Title: Adam1b Disintegrin and metalloproteinase domain-containing protein 1b in Mus musculus [Q8R534]

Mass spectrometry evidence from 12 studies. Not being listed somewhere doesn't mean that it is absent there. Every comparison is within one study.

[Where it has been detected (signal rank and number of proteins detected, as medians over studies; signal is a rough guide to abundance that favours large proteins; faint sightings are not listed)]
• sperm — no. 600 of 4200 (3 studies, 380 to 770)
• round spermatids — no. 1400 of 6100 (2 studies, 730 to 2100)
• testis — no. 1800 of 4800 (6 studies, 1000 to 2400)
• spermatocytes — no. 4700 of 7000 (1 study)

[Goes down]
• Mov10l1 conditional knockout vs littermate control, in testes of adult mice: 5× (n=5)
• NHWD870 (4 mg/kg, 3 weeks) vs untreated, in testis of six-week-old male C57 mice: 2× (n=3)